Title: Protein content of rat liver (young male Sprague-Dawley, vehicle or acetaminophen, 0–24 h) (rows 1–329 of 3291)

Livers were collected from fasted young male Sprague-Dawley rats given vehicle or an oral dose of acetaminophen (1000 mg/kg) and sampled at times up to 24 h afterwards. This dose was chosen to give a hepatic burden of the reactive metabolite NAPQI similar to that in mice given a lower dose, since rats bioactivate a smaller fraction of the drug. Even with this equivalent insult, rats suffered less liver injury than mice, which the study attributes to a greater basal and inducible capacity of hepatic stress responses such as the Nrf2 pathway and autophagy, rather than to differences in metabolism alone. Treated and control animals are pooled here, so the list describes rat liver in general.

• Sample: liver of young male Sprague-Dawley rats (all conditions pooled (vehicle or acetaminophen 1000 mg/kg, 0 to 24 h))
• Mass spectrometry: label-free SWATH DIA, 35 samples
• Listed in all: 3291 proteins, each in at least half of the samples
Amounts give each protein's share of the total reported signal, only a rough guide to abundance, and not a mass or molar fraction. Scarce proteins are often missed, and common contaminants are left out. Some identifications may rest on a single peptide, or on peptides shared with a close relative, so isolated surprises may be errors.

• Cps1, Carbamoyl-phosphate synthase [ammonia], mitochondrial — 1.8%
• Fabp1, Fatty acid-binding protein, liver — 1.1%
• Gstm1, Glutathione S-transferase Mu 1 — 1.1%
• Hbb, Hemoglobin subunit beta-1 — 1.1%
• Aldob, Fructose-bisphosphate aldolase B — 1.1%
• Adh1, Alcohol dehydrogenase 1 — 1%
• Bhmt, Betaine--homocysteine S-methyltransferase 1 — 0.91%
• Rida, 2-iminobutanoate/2-iminopropanoate deaminase — 0.83%
• Hmgcs2, Hydroxymethylglutaryl-CoA synthase, mitochondrial — 0.83%
• Glud1, Glutamate dehydrogenase 1, mitochondrial — 0.82%
• Alb, Albumin — 0.73%
• H4c2, Histone H4 — 0.65%
• Cat, Catalase — 0.56%
• Mgst1, Microsomal glutathione S-transferase 1 — 0.54%
• Eef1a1, Elongation factor 1-alpha 1 — 0.5%
• Ldha, L-lactate dehydrogenase A chain — 0.49%
• P11517, Hemoglobin subunit beta-2 — 0.48%
• Mdh2, Malate dehydrogenase, mitochondrial — 0.48%
• Hspa8, Heat shock cognate 71 kDa protein — 0.43%
• Otc, Ornithine transcarbamylase, mitochondrial — 0.42%
• Acaa2, 3-ketoacyl-CoA thiolase, mitochondrial — 0.42%
• Ass1, Argininosuccinate synthase — 0.41%
• Atp5f1b, ATP synthase F(1) complex catalytic subunit beta, mitochondrial — 0.39%
• Ehhadh, Peroxisomal bifunctional enzyme — 0.39%
• Dbi, Acyl-CoA-binding protein — 0.37%
• Ca3, Carbonic anhydrase 3 — 0.37%
• Got2, Aspartate aminotransferase, mitochondrial — 0.37%
• Prdx1, Peroxiredoxin-1 — 0.33%
• Arg1, Arginase-1 — 0.33%
• Hsp90b1, Endoplasmin — 0.31%
• Aldh9a1, 4-trimethylaminobutyraldehyde dehydrogenase — 0.31%
• Atp5f1a, ATP synthase F(1) complex subunit alpha, mitochondrial — 0.31%
• Hsd17b10, 3-hydroxyacyl-CoA dehydrogenase type-2 — 0.31%
• Hspe1, 10 kDa heat shock protein, mitochondrial — 0.31%
• Rplp1, Large ribosomal subunit protein P1 — 0.3%
• Aldh6a1, Methylmalonate-semialdehyde/malonate-semialdehyde dehydrogenase [acylating], mitochondrial — 0.3%
• Ppia, Peptidyl-prolyl cis-trans isomerase A — 0.3%
• Tkt, Transketolase — 0.3%
• Fbp1, Fructose-1,6-bisphosphatase 1 — 0.29%
• Tst, Thiosulfate sulfurtransferase — 0.28%
• Pc, Pyruvate carboxylase, mitochondrial — 0.28%
• Mdh1, Malate dehydrogenase, cytoplasmic — 0.28%
• Atp5me, ATP synthase F(0) complex subunit e, mitochondrial — 0.28%
• Hspa5, Endoplasmic reticulum chaperone BiP — 0.27%
• Acsl1, Long-chain-fatty-acid--CoA ligase 1 — 0.27%
• Aldh4a1, Delta-1-pyrroline-5-carboxylate dehydrogenase, mitochondrial — 0.27%
• Cth, Cystathionine gamma-lyase — 0.26%
• Hspd1, 60 kDa heat shock protein, mitochondrial — 0.26%
• Eno1, Alpha-enolase — 0.26%
• Ahcy, Adenosylhomocysteinase — 0.26%
• Uox, Uricase — 0.26%
• Prdx6, Peroxiredoxin-6 — 0.26%
• Acat1, Acetyl-CoA acetyltransferase, mitochondrial — 0.25%
• Rgn, Regucalcin — 0.25%
• Bdh1, D-beta-hydroxybutyrate dehydrogenase, mitochondrial — 0.25%
• Ephx1, Epoxide hydrolase 1 — 0.25%
• Actb/Actg1, Actin, cytoplasmic 1 — 0.25%
• Eci1, Enoyl-CoA delta isomerase 1, mitochondrial — 0.24%
• P4hb, Protein disulfide-isomerase — 0.24%
• Atp5po, ATP synthase peripheral stalk subunit OSCP, mitochondrial — 0.24%
• Hsp90ab1, Heat shock protein HSP 90-beta — 0.24%
• Ubb/Rps27a/Uba52/…, Polyubiquitin-B — 0.24%
• Etfa, Electron transfer flavoprotein subunit alpha, mitochondrial — 0.24%
• Sod1, Superoxide dismutase [Cu-Zn] — 0.24%
• Cox5a, Cytochrome c oxidase subunit 5A, mitochondrial — 0.24%
• Ddt, D-dopachrome decarboxylase — 0.23%
• Etfb, Electron transfer flavoprotein subunit beta — 0.23%
• Aldh8a1, Aldehyde dehydrogenase 8 family, member A1 — 0.22%
• Hadhb, Trifunctional enzyme subunit beta, mitochondrial — 0.21%
• H2bc1, Histone H2B type 1-A — 0.21%
• Comt, Catechol O-methyltransferase — 0.21%
• Acadl, Long-chain specific acyl-CoA dehydrogenase, mitochondrial — 0.21%
• Arfgap1, ADP-ribosylation factor GTPase-activating protein 1 — 0.21%, found in 30 of 35
• Myh9, Myosin-9 — 0.21%
• Aldh2, Aldehyde dehydrogenase, mitochondrial — 0.21%
• Tf, Serotransferrin — 0.21%
• Dcaf1, DDB1 and CUL4-associated factor 1 — 0.21%
• Hpd, 4-hydroxyphenylpyruvate dioxygenase — 0.2%
• Akr1d1, Aldo-keto reductase family 1 member D1 — 0.19%
• Sult1a1, Sulfotransferase 1A1 — 0.19%
• Decr1, 2,4-dienoyl-CoA reductase [(3E)-enoyl-CoA-producing], mitochondrial — 0.19%
• Akr1c9, 3-alpha-hydroxysteroid dehydrogenase — 0.19%
• Pgk1, Phosphoglycerate kinase 1 — 0.19%
• Aldh1l1, Cytosolic 10-formyltetrahydrofolate dehydrogenase — 0.19%
• Hadha, Trifunctional enzyme subunit alpha, mitochondrial — 0.18%
• Hadh, Hydroxyacyl-coenzyme A dehydrogenase, mitochondrial — 0.18%
• Pdia3, Protein disulfide-isomerase A3 — 0.18%
• Hsd11b1, 11-beta-hydroxysteroid dehydrogenase 1 — 0.18%
• Pecr, Peroxisomal trans-2-enoyl-CoA reductase — 0.18%
• Sntb2, Syntrophin, beta 2 — 0.17%, found in 23 of 35
• Hist1h2bd, Histone H2B — 0.17%
• Col1a1, Collagen alpha-1(I) chain — 0.17%
• Lrrc57, Leucine-rich repeat-containing protein 57 — 0.16%, found in 33 of 35
• Asl, Argininosuccinate lyase — 0.16%
• Grhpr, Glyoxylate and hydroxypyruvate reductase — 0.16%
• Slc25a5, ADP/ATP translocase 2 — 0.16%
• Eef2, Elongation factor 2 — 0.16%
• Ktn1, Kinectin 1 — 0.15%
• Pah, Phenylalanine-4-hydroxylase — 0.15%
• Cox5b, Cytochrome c oxidase subunit 5B, mitochondrial — 0.15%
• Rpl7a, Large ribosomal subunit protein eL8 — 0.15%
• Tuba1c, Tubulin alpha-1C chain — 0.15%
• Sptan1, Spectrin alpha chain, non-erythrocytic 1 — 0.15%
• Rplp2, Large ribosomal subunit protein P2 — 0.14%
• Psmd1, 26S proteasome non-ATPase regulatory subunit 1 — 0.14%
• Mat1a, S-adenosylmethionine synthase isoform type-1 — 0.14%
• Mthfd1, C-1-tetrahydrofolate synthase, cytoplasmic — 0.14%
• Prdx5, Peroxiredoxin-5, mitochondrial — 0.14%
• Atp5pf, ATP synthase peripheral stalk subunit F6, mitochondrial — 0.14%
• Fah, Fumarylacetoacetase — 0.14%
• Pfn1, Profilin-1 — 0.14%
• Ak2, Adenylate kinase 2, mitochondrial — 0.14%
• Idh1, Isocitrate dehydrogenase [NADP] cytoplasmic — 0.14%
• Plbd1, Phospholipase B-like 1 — 0.14%
• Fh, Fumarate hydratase, mitochondrial — 0.13%
• Hspa9, Stress-70 protein, mitochondrial — 0.13%
• Sorbs3, Sorbin and SH3 domain containing 3, isoform CRA_b — 0.13%
• Krt8, Keratin, type II cytoskeletal 8 — 0.13%
• Gstz1, Maleylacetoacetate isomerase — 0.13%
• Shmt2, Serine hydroxymethyltransferase — 0.13%
• Gstt2, Glutathione S-transferase theta-2 — 0.13%
• Rps3, Small ribosomal subunit protein uS3 — 0.12%
• Gpx1, Glutathione peroxidase 1 — 0.12%
• Fasn, Fatty acid synthase — 0.12%
• Sdhb, Succinate dehydrogenase [ubiquinone] iron-sulfur subunit, mitochondrial — 0.12%
• Eif2b5, Translation initiation factor eIF2B subunit epsilon — 0.12%, found in 31 of 35
• Mttp, Microsomal triglyceride transfer protein large subunit — 0.12%
• Echs1, Enoyl-CoA hydratase, mitochondrial — 0.12%
• Phb2, Prohibitin-2 — 0.12%
• Rps7, Small ribosomal subunit protein eS7 — 0.12%
• Skic8, Superkiller complex protein 8 — 0.12%
• Tkfc, Triokinase/FMN cyclase — 0.12%
• Selenbp1, Methanethiol oxidase — 0.12%
• Ftcd, Formimidoyltransferase-cyclodeaminase — 0.12%
• Lig3, DNA ligase — 0.12%
• Acadvl, Very long-chain specific acyl-CoA dehydrogenase, mitochondrial — 0.12%
• Bhmt2, S-methylmethionine--homocysteine S-methyltransferase BHMT2 — 0.12%
• Ugt1a1, UDP-glucuronosyltransferase 1A1 — 0.12%
• Hint1, Adenosine 5'-monophosphoramidase HINT1 — 0.12%
• Scp2, Sterol carrier protein 2 — 0.11%
• Rdh7, Retinol dehydrogenase 7 — 0.11%
• Ndufa4, NDUFA4, mitochondrial complex-associated — 0.11%
• Cyp2d26, Cytochrome P450 2D26 — 0.11%
• Atp5pd, ATP synthase peripheral stalk subunit d, mitochondrial — 0.11%
• Acly, ATP-citrate synthase — 0.11%
• Rpsa, Small ribosomal subunit protein uS2 — 0.11%
• Vdac1, Non-selective voltage-gated ion channel VDAC1 — 0.11%
• Sec63, SEC63 homolog, protein translocation regulator — 0.11%
• Gstm2, Glutathione S-transferase Mu 2 — 0.11%
• Aifm1, Apoptosis-inducing factor 1, mitochondrial — 0.11%
• Sord, Sorbitol dehydrogenase — 0.11%
• Uba3, NEDD8-activating enzyme E1 catalytic subunit — 0.11%
• Mpst, 3-mercaptopyruvate sulfurtransferase — 0.11%
• Mif, Macrophage migration inhibitory factor — 0.11%
• Acadm, Medium-chain specific acyl-CoA dehydrogenase, mitochondrial — 0.11%
• Nol11, Nucleolar protein 11 — 0.11%, found in 32 of 35
• Tpi1, Triosephosphate isomerase — 0.11%
• Qdpr, Dihydropteridine reductase — 0.11%
• Rabgef1, RAB guanine nucleotide exchange factor (GEF) 1 (Predicted), isoform CRA_a — 0.11%
• Gkap1, G kinase-anchoring protein 1 — 0.11%
• Atp5mg, ATP synthase F(0) complex subunit g, mitochondrial — 0.11%
• Ubxn1, UBX domain-containing protein 1 — 0.1%
• Baat, Bile acid-CoA:amino acid N-acyltransferase — 0.1%
• Phb1, Prohibitin 1 — 0.1%
• Fabp5, Fatty acid-binding protein 5 — 0.1%
• Rplp0, Large ribosomal subunit protein uL10 — 0.1%
• Akr1a1, Aldo-keto reductase family 1 member A1 — 0.1%
• Pgam1, Phosphoglycerate mutase 1 — 0.1%
• Calm1/Calm2/Calm3, Calmodulin-1 — 0.1%
• Hibadh, 3-hydroxyisobutyrate dehydrogenase, mitochondrial — 0.1%
• Ran, GTP-binding nuclear protein Ran — 0.1%
• Eea1, Early endosome antigen 1 — 0.1%
• Rps3a, Small ribosomal subunit protein eS1 — 0.1%
• Got1, Aspartate aminotransferase, cytoplasmic — 0.1%
• Uqcrc1, Cytochrome b-c1 complex subunit 1, mitochondrial — 0.099%
• Elp1, Elongator complex protein 1 — 0.098%
• Idh2, Isocitrate dehydrogenase [NADP], mitochondrial — 0.098%
• Rpl31, Large ribosomal subunit protein eL31 — 0.098%
• Nipsnap1, 4-nitrophenylphosphatase domain and non-neuronal SNAP25-like protein homolog 1 (C. elegans), isoform CRA_b — 0.097%
• Champ1, Chromosome alignment maintaining phosphoprotein 1 — 0.097%
• Khk, Ketohexokinase — 0.097%
• Pklr, Pyruvate kinase PKLR — 0.096%
• Cyb5a, Cytochrome b5 — 0.096%
• Krt18, Keratin, type I cytoskeletal 18 — 0.095%
• Ppib, Peptidyl-prolyl cis-trans isomerase B — 0.095%
• Slc25a13, Electrogenic aspartate/glutamate antiporter SLC25A13, mitochondrial — 0.095%
• Pgrmc1, Membrane-associated progesterone receptor component 1 — 0.094%
• Rps25, Small ribosomal subunit protein eS25 — 0.094%
• Maob, Amine oxidase [flavin-containing] B — 0.094%
• Plec, Plectin — 0.093%
• Acox1, Peroxisomal acyl-coenzyme A oxidase 1 — 0.093%
• Ivd, Isovaleryl-CoA dehydrogenase, mitochondrial — 0.093%
• Kyat3, Kynurenine--oxoglutarate transaminase 3 — 0.093%
• Mapk1, Mitogen-activated protein kinase 1 — 0.092%
• Itsn2, Intersectin 2 — 0.092%
• Ctnna1, Catenin (Cadherin associated protein), alpha 1 — 0.092%
• Csad, Cysteine sulfinic acid decarboxylase — 0.091%
• Ces1d, Carboxylesterase 1D — 0.091%
• Atp5pb, ATP synthase peripheral stalk subunit b, mitochondrial — 0.09%
• Oxnad1, Oxidoreductase NAD-binding domain containing 1 (Predicted), isoform CRA_b — 0.09%, found in 32 of 35
• Hsd17b4, Peroxisomal multifunctional enzyme type 2 — 0.089%
• Commd1, COMM domain-containing protein 1 — 0.088%
• Rpl27, Large ribosomal subunit protein eL27 — 0.088%
• Uqcrc2, Cytochrome b-c1 complex subunit 2, mitochondrial — 0.088%
• Aldh3a2, Aldehyde dehydrogenase family 3 member A2 — 0.088%
• P56571, ES1 protein homolog, mitochondrial — 0.088%
• Dmgdh, Dimethylglycine dehydrogenase, mitochondrial — 0.088%
• Dlst, Dihydrolipoyllysine-residue succinyltransferase component of 2-oxoglutarate dehydrogenase complex, mitochondrial — 0.087%
• Eci2, Enoyl-CoA delta isomerase 2 — 0.087%
• Slc27a2, Long-chain fatty acid transport protein 2 — 0.086%
• Rps9, Small ribosomal subunit protein uS4 — 0.086%
• Serpina1, Alpha-1-antiproteinase — 0.084%
• Aldh7a1, Alpha-aminoadipic semialdehyde dehydrogenase — 0.084%
• Cyp2c13, Cytochrome P450 2C13, male-specific — 0.084%
• Cox6b1, Cytochrome c oxidase subunit — 0.084%
• Rpl38, Large ribosomal subunit protein eL38 — 0.084%
• Rpl22, Large ribosomal subunit protein eL22 — 0.083%
• Acads, Short-chain specific acyl-CoA dehydrogenase, mitochondrial — 0.083%
• Blvrb, Biliverdin reductase B — 0.083%
• Haao, 3-hydroxyanthranilate 3,4-dioxygenase — 0.083%
• Lta4h, Leukotriene A-4 hydrolase — 0.082%
• Pdia4, Protein disulfide-isomerase A4 — 0.082%
• Acox2, Peroxisomal acyl-coenzyme A oxidase 2 — 0.081%
• Gpd1, Glycerol-3-phosphate dehydrogenase [NAD(+)], cytoplasmic — 0.081%
• RGD1309350, 5-hydroxyisourate hydrolase — 0.081%
• Atp1a1, Sodium/potassium-transporting ATPase subunit alpha-1 — 0.08%
• Lonp1, Lon protease homolog, mitochondrial — 0.08%
• Cyc1, Cytochrome c-1 — 0.08%
• CYP2J4, Cytochrome P450 2J4 — 0.079%
• Pck1, Phosphoenolpyruvate carboxykinase, cytosolic [GTP] — 0.079%
• Glyatl1, Glycine N-acyltransferase-like protein — 0.079%
• Tars1, Threonine--tRNA ligase 1, cytoplasmic — 0.079%
• Snd1, Staphylococcal nuclease domain-containing protein 1 — 0.079%
• Gsta4, Glutathione S-transferase alpha-4 — 0.078%
• Txn, Thioredoxin — 0.078%
• Acsl5, Long-chain-fatty-acid--CoA ligase 5 — 0.078%
• Eif5a, Eukaryotic translation initiation factor 5A-1 — 0.078%
• Gnmt, Glycine N-methyltransferase — 0.077%
• Ngly1, Peptide-N(4)-(N-acetyl-beta-glucosaminyl)asparagine amidase — 0.077%, found in 34 of 35
• Tubb4b, Tubulin beta-4B chain — 0.077%
• Prdx2, Peroxiredoxin-2 — 0.076%
• Dennd5b, Uncharacterized protein — 0.076%, found in 25 of 35
• F5, Coagulation factor V — 0.076%
• Vdac2, Non-selective voltage-gated ion channel VDAC2 — 0.076%
• G6pc1, Glucose-6-phosphatase catalytic subunit 1 — 0.076%
• Rps15a, Small ribosomal subunit protein uS8 — 0.076%
• Cand1, Cullin-associated NEDD8-dissociated protein 1 — 0.076%
• Hsp90aa1, Heat shock protein HSP 90-alpha — 0.075%
• Hoga1, 4-hydroxy-2-oxoglutarate aldolase, mitochondrial — 0.075%
• Aadat, Kynurenine/alpha-aminoadipate aminotransferase, mitochondrial — 0.074%
• Atp5f1c, ATP synthase F(1) complex subunit gamma, mitochondrial — 0.074%
• Nit2, Omega-amidase NIT2 — 0.074%
• Pacsin3, Protein kinase C and casein kinase substrate in neurons 3 — 0.074%, found in 34 of 35
• Fabp7, Fatty acid-binding protein, brain — 0.073%
• Pgd, 6-phosphogluconate dehydrogenase, decarboxylating — 0.073%
• Rack1, Small ribosomal subunit protein RACK1 — 0.073%
• Rps2, Small ribosomal subunit protein uS5 — 0.073%
• Hmgcl, Hydroxymethylglutaryl-CoA lyase, mitochondrial — 0.072%
• Rpl11, Large ribosomal subunit protein uL5 — 0.072%
• Mtch2, Mitochondrial carrier 2 — 0.072%
• Rpl10a, Large ribosomal subunit protein uL1 — 0.072%
• Adh5, Alcohol dehydrogenase class-3 — 0.071%
• Pdia5, Protein disulfide-isomerase A5 — 0.071%, found in 34 of 35
• Rps21, Small ribosomal subunit protein eS21 — 0.071%
• Sar1b, Small COPII coat GTPase SAR1B — 0.071%
• Tubb3, Tubulin beta-3 chain — 0.071%, found in 34 of 35
• Vcp, Transitional endoplasmic reticulum ATPase — 0.07%
• Ndufv1, NADH dehydrogenase [ubiquinone] flavoprotein 1, mitochondrial — 0.07%
• Rps4x, Small ribosomal subunit protein eS4 — 0.07%
• Hdgfl2, Hepatoma-derived growth factor-related protein 2 — 0.069%, found in 32 of 35
• Hnrnpa2b1, Heterogeneous nuclear ribonucleoproteins A2/B1 — 0.069%
• Rps16, Small ribosomal subunit protein uS9 — 0.069%
• Fga, Fibrinogen alpha chain — 0.069%
• Mt-co2, Cytochrome c oxidase subunit 2 — 0.068%
• Fabp4, Fatty acid-binding protein, adipocyte — 0.068%, found in 33 of 35
• Fgg, Fibrinogen gamma chain — 0.068%
• Sult2a6, Sulfotransferase 2A6 — 0.068%
• Pebp1, Phosphatidylethanolamine-binding protein 1 — 0.068%
• Pgm3, Phosphoacetylglucosamine mutase — 0.068%
• Rab1A, Ras-related protein Rab-1A — 0.068%
• Gbe1, 1,4-alpha-glucan branching enzyme — 0.068%
• Upb1, Beta-ureidopropionase — 0.068%
• Sod2, Superoxide dismutase [Mn], mitochondrial — 0.068%
• Rpn1, Dolichyl-diphosphooligosaccharide--protein glycosyltransferase subunit 1 — 0.067%
• Glrx3, Glutaredoxin-3 — 0.067%
• Rps14, Small ribosomal subunit protein uS11 — 0.067%
• Gfm1, Elongation factor G, mitochondrial — 0.067%
• Nup98, Nuclear pore complex protein Nup98-Nup96 — 0.067%
• Gckr, Glucokinase regulatory protein — 0.067%
• Eef1b2, Elongation factor 1-beta — 0.066%
• Uqcrfs1, Cytochrome b-c1 complex subunit Rieske, mitochondrial — 0.066%
• Akr7a2, Aflatoxin B1 aldehyde reductase member 2 — 0.066%
• Rpl9, Large ribosomal subunit protein uL6 — 0.066%
• Ddost, Dolichyl-diphosphooligosaccharide--protein glycosyltransferase 48 kDa subunit — 0.065%
• Aldh1a1, Aldehyde dehydrogenase 1A1 — 0.065%
• Rpl32, Large ribosomal subunit protein eL32 — 0.065%
• Nnt, Proton-translocating NAD(P)(+) transhydrogenase — 0.065%
• Gstk1, Glutathione S-transferase kappa 1 — 0.064%
• Etfdh, Electron transfer flavoprotein-ubiquinone oxidoreductase, mitochondrial — 0.064%
• Sec31a, Protein transport protein Sec31A — 0.064%
• Pcbd1, Pterin-4-alpha-carbinolamine dehydratase — 0.064%
• Lap3, Cytosol aminopeptidase — 0.063%
• Ugp2, UTP--glucose-1-phosphate uridylyltransferase — 0.063%
• Rps8, Small ribosomal subunit protein eS8 — 0.063%
• Suclg1, Succinate--CoA ligase [ADP/GDP-forming] subunit alpha, mitochondrial — 0.063%
• Apool, MICOS complex subunit — 0.063%
• Txndc17, Thioredoxin domain-containing protein 17 — 0.063%
• Rpl36, Large ribosomal subunit protein eL36 — 0.062%
• Sdha, Succinate dehydrogenase [ubiquinone] flavoprotein subunit, mitochondrial — 0.062%
• Psme1, Proteasome activator complex subunit 1 — 0.062%
• Tatdn1, TatD DNase domain-containing 1 — 0.062%
• Pygl, Glycogen phosphorylase, liver form — 0.061%
• Pdia6, Protein disulfide-isomerase A6 — 0.061%
• Pitrm1, Pitrilysin metalloproteinase 1 — 0.061%
• Tecr, Very-long-chain enoyl-CoA reductase — 0.061%
• Clec4f, C-type lectin domain family 4 member F — 0.061%
• Slc25a10, Mitochondrial dicarboxylate carrier — 0.061%
• Rpl23a, Large ribosomal subunit protein uL23 — 0.061%
• Rpl35a, Large ribosomal subunit protein eL33 — 0.06%
• Cycs, Cytochrome c, somatic — 0.06%
• Gulo, L-gulonolactone oxidase — 0.06%
• Vdac3, Non-selective voltage-gated ion channel VDAC3 — 0.06%
• Ttr, Transthyretin — 0.059%
• Arhgdia, Rho GDP-dissociation inhibitor 1 — 0.059%
• Aldh1l2, 10-formyltetrahydrofolate dehydrogenase — 0.059%
• Dld, Dihydrolipoyl dehydrogenase, mitochondrial — 0.059%
• Park7, Parkinson disease protein 7 homolog — 0.058%
• Maoa, Amine oxidase [flavin-containing] A — 0.058%
• Hacl1, 2-hydroxyacyl-CoA lyase 1 — 0.057%

Urea-cycle enzymes (Cps1, Otc, Ass1, Arg1), Fabp1, Aldob, Bhmt and Glud1 are among the most abundant proteins, typical of hepatocytes. Glutathione-related enzymes such as Gstm1 and Mgst1, together with catalase and Prdx1, also rank high. Haemoglobin chains reflect blood retained in the tissue.